## Os12g0530000 Probable histone H2AXb, Oryza sativa

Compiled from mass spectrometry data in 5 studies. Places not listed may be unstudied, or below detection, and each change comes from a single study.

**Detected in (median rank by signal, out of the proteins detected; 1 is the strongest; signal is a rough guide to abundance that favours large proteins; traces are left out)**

* leaf: rank 250 of 7500 (3 studies, 74 to 2100)
* seed: rank 650 of 6000 (1 study)
* cultured cells: rank 600 of 1900 (1 study)

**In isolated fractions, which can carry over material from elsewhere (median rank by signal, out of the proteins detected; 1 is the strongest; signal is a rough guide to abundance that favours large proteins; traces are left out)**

* chloroplasts, membranes: rank 72 of 440 (1 study)

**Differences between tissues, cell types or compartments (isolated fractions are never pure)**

* Oryza sativa | seed vs leaf | 4.7× higher (n=3)